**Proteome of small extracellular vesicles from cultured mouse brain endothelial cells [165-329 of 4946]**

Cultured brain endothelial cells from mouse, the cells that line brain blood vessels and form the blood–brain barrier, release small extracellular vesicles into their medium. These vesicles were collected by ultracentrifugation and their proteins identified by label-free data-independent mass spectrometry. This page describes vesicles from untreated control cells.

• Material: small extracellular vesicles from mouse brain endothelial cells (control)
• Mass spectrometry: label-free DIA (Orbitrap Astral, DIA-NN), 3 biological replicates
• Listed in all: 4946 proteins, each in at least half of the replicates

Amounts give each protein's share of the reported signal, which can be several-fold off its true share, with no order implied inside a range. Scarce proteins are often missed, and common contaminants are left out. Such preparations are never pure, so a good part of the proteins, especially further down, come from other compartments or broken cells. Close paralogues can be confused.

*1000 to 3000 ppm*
• Cct2 (T-complex protein 1 subunit beta) [annotated in: cytoplasm]
• Cd44 (CD44 antigen) [annotated in: cell membrane and cell projection]
• Dhx30 (ATP-dependent RNA helicase DHX30) [annotated in: cytoplasm and mitochondrion]
• Ftl1 (Ferritin light chain 1) [annotated in: cytoplasm and cytoplasmic vesicle]
• Gnai2 (Guanine nucleotide-binding protein G(i) subunit alpha-2) [annotated in: cytoplasm and cytoskeleton]
• Lamp1 (Lysosome-associated membrane glycoprotein 1) [annotated in: lysosome and endosome membrane]
• Lum (Lumican) [annotated in: secreted and extracellular space]
• Pold1 (DNA polymerase delta catalytic subunit) [annotated in: nucleus]
• Psma6 (Proteasome subunit alpha type-6) [annotated in: cytoplasm and nucleus]
• Rps3a (Small ribosomal subunit protein eS1) [annotated in: cytoplasm and nucleus]

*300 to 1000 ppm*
• Abcb6 (ATP-binding cassette sub-family B member 6) [annotated in: cell membrane and mitochondrion]
• Ahcyl1 (S-adenosylhomocysteine hydrolase-like protein 1) [annotated in: endoplasmic reticulum and cytoplasm]
• Ampd2 (AMP deaminase 2)
• Ampd3 (AMP deaminase 3)
• Ap1b1 (AP-1 complex subunit beta-1) [annotated in: cytoplasmic vesicle and clathrin-coated vesicle membrane]
• Ap1g1 (AP-1 complex subunit gamma-1) [annotated in: Golgi and cytoplasmic vesicle]
• Ap2a1 (AP-2 complex subunit alpha-1) [annotated in: cell membrane and membrane]
• Arf6 (ADP-ribosylation factor 6) [annotated in: cytoplasm and cytosol]
• Atp1a1 (Sodium/potassium-transporting ATPase subunit alpha-1) [annotated in: cell membrane and basolateral cell membrane]
• Atp1b3 (Sodium/potassium-transporting ATPase subunit beta-3) [annotated in: apical cell membrane and basolateral cell membrane]
• Atp5f1b (ATP synthase F(1) complex catalytic subunit beta, mitochondrial) [annotated in: mitochondrion]
• Banf1 (Barrier-to-autointegration factor) [annotated in: nucleus and chromosome]
• C4b (Complement C4-B) [annotated in: secreted and cell surface]
• Calm1/Calm2/Calm3 (Calmodulin-1) [annotated in: cytoplasm and cytoskeleton]
• Capn1 (Calpain-1 catalytic subunit) [annotated in: cytoplasm and cell membrane]
• Cav1 (Caveolin-1) [annotated in: Golgi and cell membrane]
• Cct4 (T-complex protein 1 subunit delta) [annotated in: cytoplasm and melanosome]
• Cct5 (T-complex protein 1 subunit epsilon) [annotated in: cytoplasm and cytoskeleton]
• Cct7 (T-complex protein 1 subunit eta) [annotated in: cytoplasm]
• Cd68 (Macrosialin) [annotated in: endosome membrane and lysosome]
• Cd82 (CD82 antigen) [annotated in: cell membrane and cytoplasmic vesicle]
• Clint1 (Clathrin interactor 1) [annotated in: cytoplasm and perinuclear region]
• Copb2 (Coatomer subunit beta') [annotated in: cytoplasm and cytosol]
• Cpb2 (Carboxypeptidase B2) [annotated in: secreted]
• Cpn1 (Carboxypeptidase N catalytic chain) [annotated in: secreted and extracellular space]
• Cse1l (Exportin-2) [annotated in: cytoplasm and nucleus]
• Csk (Tyrosine-protein kinase CSK) [annotated in: cytoplasm and cell membrane]
• Ctdspl2 (CTD small phosphatase-like protein 2)
• Ctsb (Cathepsin B) [annotated in: lysosome and melanosome]
• Decr1 (2,4-dienoyl-CoA reductase [(3E)-enoyl-CoA-producing], mitochondrial) [annotated in: mitochondrion]
• Dnm2 (Dynamin-2) [annotated in: cytoplasm and cytoskeleton]
• Eef1g (Elongation factor 1-gamma)
• Ehd1 (EH domain-containing protein 1) [annotated in: recycling endosome membrane and early endosome membrane]
• Ehd4 (EH domain-containing protein 4) [annotated in: early endosome membrane and recycling endosome membrane]
• Eif3b (Eukaryotic translation initiation factor 3 subunit B) [annotated in: cytoplasm and stress granule]
• Eif4a1 (Eukaryotic initiation factor 4A-I) [annotated in: cytoplasm and perinuclear region]
• Eif5a (Eukaryotic translation initiation factor 5A-1) [annotated in: cytoplasm and nucleus]
• Ephx1 (Epoxide hydrolase 1) [annotated in: microsome membrane and endoplasmic reticulum]
• Esd (S-formylglutathione hydrolase) [annotated in: cytoplasm and cytoplasmic vesicle]
• Etfb (Electron transfer flavoprotein subunit beta) [annotated in: mitochondrion]
• Exoc3l2 (Exocyst complex component 3-like 2)
• Farsa (Phenylalanine--tRNA ligase alpha subunit) [annotated in: cytoplasm]
• Fbln1 (Fibulin-1) [annotated in: secreted and extracellular space]
• Fen1 (Flap endonuclease 1) [annotated in: nucleus and nucleolus]
• Fermt3 (Fermitin family homolog 3) [annotated in: cell projection and podosome]
• Fkbp4 (Peptidyl-prolyl cis-trans isomerase FKBP4) [annotated in: cytoplasm and cytosol]
• Flna (Filamin-A) [annotated in: cytoplasm and cell cortex]
• Fryl (FRY like transcription coactivator)
• Fscn1 (Fascin) [annotated in: cytoplasm and cytosol]
• Fth1 (Ferritin heavy chain) [annotated in: cytoplasm and cytoplasmic vesicle]
• Glb1 (Beta-galactosidase) [annotated in: lysosome]
• Gng12 (Guanine nucleotide-binding protein G(I)/G(S)/G(O) subunit gamma-12) [annotated in: cell membrane]
• Gtf2i (General transcription factor II-I) [annotated in: cytoplasm and nucleus]
• Gusb (Beta-glucuronidase) [annotated in: lysosome and endoplasmic reticulum]
• H2-K1 (H-2 class I histocompatibility antigen, K-B alpha chain) [annotated in: membrane]
• H2-Q4 (Histocompatibility 2, Q region locus 4)
• Hnrnpa2b1 (Heterogeneous nuclear ribonucleoproteins A2/B1) [annotated in: nucleus and nucleoplasm]
• Hsp90aa1 (Heat shock protein HSP 90-alpha) [annotated in: nucleus and cytoplasm]
• Huwe1 (E3 ubiquitin-protein ligase HUWE1) [annotated in: cytoplasm and nucleus]
• Ifit1 (Antiviral innate immune response effector IFIT1) [annotated in: cytoplasm]
• Itga3 (Integrin alpha-3) [annotated in: cell membrane and cell projection]
• Kifbp (KIF-binding protein) [annotated in: cytoplasm and cytoskeleton]
• Lama2 (Laminin subunit alpha-2) [annotated in: secreted and extracellular space]
• Lamp2 (Lysosome-associated membrane glycoprotein 2) [annotated in: lysosome and endosome membrane]
• Ldha (L-lactate dehydrogenase A chain) [annotated in: cytoplasm]
• Lims1 (LIM and senescent cell antigen-like-containing domain protein 1) [annotated in: cell junction and focal adhesion]
• Marcks (Myristoylated alanine-rich C-kinase substrate) [annotated in: cell membrane and cytoplasm]
• Mark2 (Serine/threonine-protein kinase MARK2) [annotated in: cell membrane and lateral cell membrane]
• Mcm5 (DNA replication licensing factor MCM5) [annotated in: nucleus and chromosome]
• Mgp (Matrix Gla protein) [annotated in: secreted]
• Micall2 (MICAL-like protein 2) [annotated in: cell membrane and cell junction]
• Mif (Macrophage migration inhibitory factor) [annotated in: secreted and cytoplasm]
• Mybbp1a (Myb-binding protein 1A) [annotated in: nucleus and nucleolus]
• Myct1 (Myc target protein 1) [annotated in: nucleus]
• Myh9 (Myosin-9) [annotated in: cytoplasm and cytoskeleton]
• Myl6 (Myosin light polypeptide 6)
• Nap1l1 (Nucleosome assembly protein 1-like 1) [annotated in: nucleus and cytoplasm]
• Nedd4l (E3 ubiquitin-protein ligase NEDD4-like) [annotated in: cytoplasm and Golgi]
• Nmi (N-myc-interactor) [annotated in: cytoplasm and nucleus]
• Npepps (Puromycin-sensitive aminopeptidase) [annotated in: cytoplasm and cytosol]
• Npm1 (Nucleophosmin) [annotated in: nucleus and nucleolus]
• Nudc (Nuclear migration protein nudC) [annotated in: cytoplasm and cytoskeleton]
• Nup85 (Nuclear pore complex protein Nup85) [annotated in: nucleus and nuclear pore complex]
• P10404 (MLV-related proviral Env polyprotein) [annotated in: virion membrane and cell membrane]
• Pa2g4 (Proliferation-associated protein 2G4) [annotated in: cytoplasm and nucleus]
• Pdcd6ip (Programmed cell death 6-interacting protein) [annotated in: cytoplasm and cytosol]
• Pecam1 (Platelet endothelial cell adhesion molecule) [annotated in: cell membrane and membrane raft]
• Phkb (Phosphorylase b kinase regulatory subunit beta) [annotated in: cell membrane]
• Pik3c2a (Phosphatidylinositol 4-phosphate 3-kinase C2 domain-containing subunit alpha) [annotated in: cell membrane and cytoplasmic vesicle]
• Plcb3 (1-phosphatidylinositol 4,5-bisphosphate phosphodiesterase beta-3) [annotated in: cytoplasm and membrane]
• Ppp2cb (Serine/threonine-protein phosphatase 2A catalytic subunit beta isoform) [annotated in: cytoplasm and nucleus]
• Prdx6 (Peroxiredoxin-6) [annotated in: cytoplasm and lysosome]
• Psap (Prosaposin) [annotated in: secreted and lysosome]
• Psma3 (Proteasome subunit alpha type-3) [annotated in: cytoplasm and nucleus]
• Psma4 (Proteasome subunit alpha type-4) [annotated in: cytoplasm and nucleus]
• Psma5 (Proteasome subunit alpha type-5) [annotated in: cytoplasm and nucleus]
• Psmb1 (Proteasome subunit beta type-1) [annotated in: cytoplasm and nucleus]
• Psmb5 (Proteasome subunit beta type-5) [annotated in: cytoplasm and nucleus]
• Psmb6 (Proteasome subunit beta type-6) [annotated in: cytoplasm and nucleus]
• Psmc2 (26S proteasome regulatory subunit 7) [annotated in: cytoplasm]
• Ptk7 (Inactive tyrosine-protein kinase 7) [annotated in: membrane and cell junction]
• Rab10 (Ras-related protein Rab-10) [annotated in: cytoplasmic vesicle membrane and Golgi]
• Rab1a (Ras-related protein Rab-1A) [annotated in: Golgi and endoplasmic reticulum]
• Rab7a (Ras-related protein Rab-7a) [annotated in: cytoplasmic vesicle and phagosome membrane]
• Rac1 (Ras-related C3 botulinum toxin substrate 1) [annotated in: cell membrane and melanosome]
• Rack1 (Small ribosomal subunit protein RACK1) [annotated in: cell membrane and cytoplasm]
• Rala (Ras-related protein Ral-A) [annotated in: cell membrane and cleavage furrow]
• Rpl17 (Large ribosomal subunit protein uL22) [annotated in: cytoplasm]
• Rpl23 (Large ribosomal subunit protein uL14) [annotated in: cytoplasm]
• Rpl4 (Large ribosomal subunit protein uL4) [annotated in: cytoplasm]
• Rps15a (Small ribosomal subunit protein uS8) [annotated in: cytoplasm and nucleus]
• Rps2 (Small ribosomal subunit protein uS5) [annotated in: cytoplasm and nucleus]
• Rps3 (Small ribosomal subunit protein uS3) [annotated in: cytoplasm and nucleus]
• Rps4x (Small ribosomal subunit protein eS4) [annotated in: cytoplasm and nucleus]
• Rps9 (Small ribosomal subunit protein uS4) [annotated in: cytoplasm and nucleus]
• Rpsa (Small ribosomal subunit protein uS2) [annotated in: cell membrane and cytoplasm]
• Rras (Ras-related protein R-Ras) [annotated in: cell membrane]
• Rras2 (Ras-related protein R-Ras2) [annotated in: cell membrane and Golgi]
• Serping1 (Plasma protease C1 inhibitor) [annotated in: secreted]
• Sf3b3 (Splicing factor 3B subunit 3) [annotated in: nucleus]
• Sfpq (Splicing factor, proline- and glutamine-rich) [annotated in: nucleus and cytoplasm]
• Shank3 (SH3 and multiple ankyrin repeat domains protein 3) [annotated in: cytoplasm and synapse]
• Shmt1 (Serine hydroxymethyltransferase, cytosolic) [annotated in: cytoplasm]
• Skic3 (Superkiller complex protein 3) [annotated in: cytoplasm and nucleus]
• Slc38a2 (Sodium-coupled neutral amino acid symporter 2) [annotated in: cell membrane]
• Slc39a8 (Metal cation symporter ZIP8) [annotated in: cell membrane and apical cell membrane]
• Slc44a2 (Choline transporter-like protein 2) [annotated in: cell membrane and mitochondrion]
• Slfn9 (Schlafen family member 9) [annotated in: cytoplasm]
• Smc4 (Structural maintenance of chromosomes protein 4) [annotated in: nucleus and cytoplasm]
• Snx1 (Sorting nexin-1) [annotated in: endosome membrane and Golgi]
• Sri (Sorcin) [annotated in: cytoplasm and sarcoplasmic reticulum membrane]
• Ssb (Lupus La protein homolog) [annotated in: nucleus]
• Stk25 (Serine/threonine-protein kinase 25) [annotated in: cytoplasm and Golgi]
• Sugt1 (Protein SGT1 homolog) [annotated in: cytoplasm and nucleus]
• Syncrip (Heterogeneous nuclear ribonucleoprotein Q) [annotated in: nucleus and nucleoplasm]
• Tagln2 (Transgelin-2)
• Tcp1 (T-complex protein 1 subunit alpha) [annotated in: cytoplasm and cytosol]
• Tgfb1i1 (Transforming growth factor beta-1-induced transcript 1 protein) [annotated in: cell junction and focal adhesion]
• Tjp2 (Tight junction protein 2) [annotated in: cell junction and adherens junction]
• Tln1 (Talin-1) [annotated in: cell projection and ruffle membrane]
• Tnfaip2 (Tumor necrosis factor alpha-induced protein 2)
• Tpi1 (Triosephosphate isomerase) [annotated in: cytoplasm]
• Trim12c (Tripartite motif-containing protein 5)
• Tubb4b (Tubulin beta-4B chain) [annotated in: cytoplasm and cytoskeleton]
• Tufm (Elongation factor Tu, mitochondrial) [annotated in: mitochondrion]
• Txn (Thioredoxin) [annotated in: nucleus and cytoplasm]
• U2af2 (Splicing factor U2AF 65 kDa subunit) [annotated in: nucleus]
• Uggt1 (UDP-glucose:glycoprotein glucosyltransferase 1) [annotated in: endoplasmic reticulum]
• Unc45a (Protein unc-45 homolog A) [annotated in: cytoplasm and perinuclear region]
• Usp3 (Ubiquitin carboxyl-terminal hydrolase 3) [annotated in: nucleus and cytoplasm]
• Vars1 (Valine--tRNA ligase)
• Vat1 (Synaptic vesicle membrane protein VAT-1 homolog) [annotated in: cytoplasm and mitochondrion]
• Vwa5a (von Willebrand factor A domain-containing protein 5A)
• Wdr1 (WD repeat-containing protein 1) [annotated in: cytoplasm and cytoskeleton]
• Zdhhc5 (Palmitoyltransferase ZDHHC5) [annotated in: cell membrane]